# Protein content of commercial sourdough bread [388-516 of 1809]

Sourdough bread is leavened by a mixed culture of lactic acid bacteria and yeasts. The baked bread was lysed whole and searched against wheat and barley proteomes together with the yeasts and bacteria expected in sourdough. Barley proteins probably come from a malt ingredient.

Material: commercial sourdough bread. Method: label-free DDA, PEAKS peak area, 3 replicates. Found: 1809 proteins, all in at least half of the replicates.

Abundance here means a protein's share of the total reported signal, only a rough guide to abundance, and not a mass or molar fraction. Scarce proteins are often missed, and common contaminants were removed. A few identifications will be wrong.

Heat shock protein 90 (Hsp90.3-A1) from Triticum aestivum: 110 ppm; ATP synthase subunit beta, mitochondrial (ATP2) from Saccharomyces cerevisiae: 110 ppm; Succinate--CoA ligase (CFC21_083678) from Triticum aestivum: 110 ppm; UTP--glucose-1-phosphate uridylyltransferase (CFC21_046993) from Triticum aestivum: 110 ppm; Uncharacterized protein (CFC21_013355) from Triticum aestivum: 110 ppm; Enoyl reductase (ER) domain-containing protein (CFC21_066778) from Triticum aestivum: 110 ppm; Glutamate dehydrogenase (CFC21_031017) from Triticum aestivum: 110 ppm; Glutaredoxin-dependent peroxiredoxin (CFC21_110375) from Triticum aestivum: 110 ppm; Inorganic pyrophosphatase (IPP1) from Saccharomyces cerevisiae: 110 ppm; 40S ribosomal protein S26 (CFC21_074379) from Triticum aestivum: 110 ppm; Gamma-interferon-inducible lysosomal thiol reductase (CFC21_057899) from Triticum aestivum: 110 ppm; Uncharacterized protein (CFC21_076611) from Triticum aestivum: 110 ppm; Rab protein (rab) from Triticum aestivum: 110 ppm; NADP-dependent oxidoreductase domain-containing protein (CFC21_041453) from Triticum aestivum: 110 ppm.
Predicted protein (LOC123446525) from Hordeum vulgare: 110 ppm; Thioredoxin H-type (O64394) from Triticum aestivum: 100 ppm; phosphoglucomutase (alpha-D-glucose-1 6-bisphosphate-dependent) (LOC123087100) from Triticum aestivum: 100 ppm; Large ribosomal subunit protein eL34B (RPL34B) from Saccharomyces cerevisiae: 100 ppm; 40S ribosomal protein S27 (CFC21_053114) from Triticum aestivum: 100 ppm; Sucrose synthase (CFC21_106710) from Triticum aestivum: 100 ppm; Transcriptional modulator WTM1 (WTM1) from Saccharomyces cerevisiae: 100 ppm; Predicted protein (LOC123427762) from Hordeum vulgare: 100 ppm; 40S ribosomal protein S24 (CFC21_042262) from Triticum aestivum: 100 ppm; Small ribosomal subunit protein eS21B (RPS21B) from Saccharomyces cerevisiae: 100 ppm; Uncharacterized protein (CFC21_008540) from Triticum aestivum: 100 ppm; Uncharacterized protein (A0A3B5Y2W1) from Triticum aestivum: 100 ppm; 40S ribosomal protein S18 (A0A3B6CH63) from Triticum aestivum: 100 ppm; Large ribosomal subunit protein uL29A (RPL35A) from Saccharomyces cerevisiae: 100 ppm.
Large ribosomal subunit protein uL5B (RPL11B) from Saccharomyces cerevisiae: 99 ppm; GH18 domain-containing protein (CFC21_027553) from Triticum aestivum: 99 ppm; Large ribosomal subunit protein uL16 (RPL10) from Saccharomyces cerevisiae: 99 ppm; Water stress and hypersensitive response domain-containing protein (A0A3B6LY08) from Triticum aestivum: 98 ppm; NADPH-dependent alpha-keto amide reductase (YDL124W) from Saccharomyces cerevisiae: 98 ppm; Small ribosomal subunit protein uS10 domain-containing protein (CFC21_107037) from Triticum aestivum: 97 ppm; Uncharacterized protein (CFC21_025009) from Triticum aestivum: 96 ppm; SHSP domain-containing protein (CFC21_045577) from Triticum aestivum: 96 ppm; Uncharacterized protein (CFC21_046238) from Triticum aestivum: 94 ppm; Defensin (PDF3) from Triticum aestivum: 94 ppm; C2H2-type domain-containing protein (CFC21_014285) from Triticum aestivum: 94 ppm; Chaperonin CPN60-2 mitochondrial (LOC123044829) from Triticum aestivum: 93 ppm; Pyrophosphate--fructose 6-phosphate 1-phosphotransferase subunit alpha (PFP-ALPHA) from Hordeum vulgare: 93 ppm; Transaldolase (TAL1) from Saccharomyces cerevisiae: 93 ppm.
PABS domain-containing protein (LOC123411768) from Hordeum vulgare: 93 ppm; SHSP domain-containing protein (CFC21_094045) from Triticum aestivum: 92 ppm; Bifunctional inhibitor/plant lipid transfer protein/seed storage helical domain-containing protein (CFC21_086400) from Triticum aestivum: 92 ppm; Peroxiredoxin (LOC123425099) from Hordeum vulgare: 92 ppm; Dehydrin (CFC21_053282) from Triticum aestivum: 92 ppm; Histone H4 (HHF1) from Saccharomyces cerevisiae: 91 ppm; 40S ribosomal protein S18 (CFC21_079984) from Triticum aestivum: 91 ppm; Heat shock protein 104 (HSP104) from Saccharomyces cerevisiae: 89 ppm; Thiamine thiazole synthase (THI4) from Saccharomyces cerevisiae: 89 ppm; Inosine-5'-monophosphate dehydrogenase (CFC21_073775) from Triticum aestivum: 89 ppm; VOC domain-containing protein (CFC21_062103) from Triticum aestivum: 89 ppm; 40S ribosomal protein S28 (CFC21_038625) from Triticum aestivum: 89 ppm; Transketolase 1 (TKL1) from Saccharomyces cerevisiae: 88 ppm; Ribonuclease (CFC21_060257) from Triticum aestivum: 88 ppm.
Thioredoxin (CFC21_016776) from Triticum aestivum: 87 ppm; Large ribosomal subunit protein eL6A (RPL6A) from Saccharomyces cerevisiae: 86 ppm; 60S ribosomal protein L27 (CFC21_100449) from Triticum aestivum: 86 ppm; Catalase (LOC123407150) from Hordeum vulgare: 86 ppm; Genome assembly chromosome: II (CAMPLR22A2D_LOCUS3277) from Triticum aestivum: 86 ppm; Small ribosomal subunit protein uS4A (RPS9A) from Saccharomyces cerevisiae: 85 ppm; SHSP domain-containing protein (CFC21_058101) from Triticum aestivum: 85 ppm; 14-3-3 domain-containing protein (LOC123442615) from Hordeum vulgare: 85 ppm; Cystathionine gamma-lyase (CYS3) from Saccharomyces cerevisiae: 84 ppm; Large ribosomal subunit protein eL21B (RPL21B) from Saccharomyces cerevisiae: 84 ppm; Type 2 non specific lipid transfer protein (ltp7.1c) from Triticum aestivum: 83 ppm; Small ribosomal subunit protein eS7A (RPS7A) from Saccharomyces cerevisiae: 82 ppm; Small ribosomal subunit protein uS8B (RPS22B) from Saccharomyces cerevisiae: 82 ppm; Bifunctional inhibitor/plant lipid transfer protein/seed storage helical domain-containing protein (CFC21_055389) from Triticum aestivum: 81 ppm, seen in 2 of 3.
Large ribosomal subunit protein eL18A (RPL18A) from Saccharomyces cerevisiae: 81 ppm; transketolase (CFC21_107034) from Triticum aestivum: 81 ppm; Large ribosomal subunit protein eL19 (RPL19B) from Saccharomyces cerevisiae: 81 ppm; Uncharacterized protein (A0A3B5Y1S1) from Triticum aestivum: 81 ppm; Adenosylhomocysteinase (SAH1) from Saccharomyces cerevisiae: 81 ppm; Trypsin/alpha-amylase inhibitor CMX2 (Q43691) from Triticum aestivum: 80 ppm; Large ribosomal subunit protein eL36B (RPL36B) from Saccharomyces cerevisiae: 80 ppm; Large ribosomal subunit protein eL31B (RPL31B) from Saccharomyces cerevisiae: 80 ppm; 40S ribosomal protein S23 (CFC21_036826) from Triticum aestivum: 79 ppm; Cytochrome b-c1 complex subunit 2, mitochondrial (QCR2) from Saccharomyces cerevisiae: 79 ppm; 3-ketoacyl-CoA thiolase (LOC123128998) from Triticum aestivum: 79 ppm; H15 domain-containing protein (CFC21_080090) from Triticum aestivum: 79 ppm; Uncharacterized protein (A0A8I6WEQ3) from Hordeum vulgare: 79 ppm; H15 domain-containing protein (CFC21_074065) from Triticum aestivum: 79 ppm.
NAD(P)-binding domain-containing protein (CFC21_074515) from Triticum aestivum: 79 ppm; Large ribosomal subunit protein uL18 (RPL5) from Saccharomyces cerevisiae: 79 ppm; Predicted protein (LOC123448744) from Hordeum vulgare: 78 ppm; Catalase core domain-containing protein (CFC21_100695) from Triticum aestivum: 78 ppm; ADP,ATP carrier protein 2 (PET9) from Saccharomyces cerevisiae: 78 ppm; Late embryogenesis abundant protein LEA-2 subgroup domain-containing protein (CFC21_072778) from Triticum aestivum: 78 ppm; Outer envelope pore protein 16 chloroplastic (LOC123187066) from Triticum aestivum: 77 ppm; Large ribosomal subunit protein uL23 N-terminal domain-containing protein (CFC21_010645) from Triticum aestivum: 76 ppm; Translation elongation factor EF1B beta/delta subunit guanine nucleotide exchange domain-containing protein (LOC123425324) from Hordeum vulgare: 76 ppm; Uncharacterized protein (LOC123412395) from Hordeum vulgare: 76 ppm; Large ribosomal subunit protein uL15/eL18 domain-containing protein (LOC606337) from Triticum aestivum: 76 ppm; Polyadenylate-binding protein, cytoplasmic and nuclear (PAB1) from Saccharomyces cerevisiae: 75 ppm; Prohibitin (CFC21_080874) from Triticum aestivum: 75 ppm; Uncharacterized protein (CFC21_006200) from Triticum aestivum: 75 ppm.
Small ribosomal subunit protein eS25B (RPS25B) from Saccharomyces cerevisiae: 75 ppm; 5-methyltetrahydropteroyltriglutamate--homocysteine methyltransferase (MET6) from Saccharomyces cerevisiae: 74 ppm; rRNA N-glycosylase (CFC21_068550) from Triticum aestivum: 74 ppm; Genome assembly chromosome: II (CAMPLR22A2D_LOCUS2926) from Triticum aestivum: 74 ppm; 60S ribosomal protein L3 (LOC123447985) from Hordeum vulgare: 74 ppm; GA3ox-B3 protein (GA3ox-B3) from Triticum aestivum: 73 ppm; Small ribosomal subunit protein eS12 (RPS12) from Saccharomyces cerevisiae: 73 ppm; Small ribosomal subunit protein uS9A (RPS16A) from Saccharomyces cerevisiae: 73 ppm; Glutaredoxin-dependent peroxiredoxin (LOC123444094) from Hordeum vulgare: 72 ppm; phosphoglycerate mutase (2 3-diphosphoglycerate-independent) (LOC123079556) from Triticum aestivum: 72 ppm; Uncharacterized protein (LOC123427989) from Hordeum vulgare: 72 ppm; CN hydrolase domain-containing protein (CFC21_058875) from Triticum aestivum: 72 ppm; Small ribosomal subunit protein eS7B (RPS7B) from Saccharomyces cerevisiae: 72 ppm; Predicted protein (LOC123446998) from Hordeum vulgare: 71 ppm.
Uncharacterized protein (LOC123098555) from Triticum aestivum: 71 ppm; Phosphoglucomutase 2 (PGM2) from Saccharomyces cerevisiae: 71 ppm; Large ribosomal subunit protein uL6B (RPL9B) from Saccharomyces cerevisiae: 70 ppm; Proteasome subunit alpha type (LOC123444315) from Hordeum vulgare: 70 ppm; Polyadenylate-binding protein (LOC123398305) from Hordeum vulgare: 69 ppm; Pectin acetylesterase (LOC123445727) from Hordeum vulgare: 68 ppm; Eukaryotic translation initiation factor 3 subunit B (LOC123123225) from Triticum aestivum: 68 ppm; Aminotransferase class I/classII domain-containing protein (LOC123085627) from Triticum aestivum: 68 ppm; Endoplasmic reticulum oxidoreductin-1 (CFC21_053281) from Triticum aestivum: 68 ppm; Aspartyl aminopeptidase (CFC21_065843) from Triticum aestivum: 68 ppm; Polyadenylate-binding protein (CFC21_071132) from Triticum aestivum: 68 ppm; Predicted protein (LOC123424293) from Hordeum vulgare: 67 ppm; VOC domain-containing protein (CFC21_060114) from Triticum aestivum: 67 ppm; 1 4-alpha-glucan branching enzyme (CFC21_030196) from Triticum aestivum: 67 ppm.
Large ribosomal subunit protein uL15/eL18 domain-containing protein (CFC21_015448) from Triticum aestivum: 67 ppm; Oleosin (CFC21_102336) from Triticum aestivum: 67 ppm; Aspartate--tRNA ligase, cytoplasmic (DPS1) from Saccharomyces cerevisiae: 67 ppm.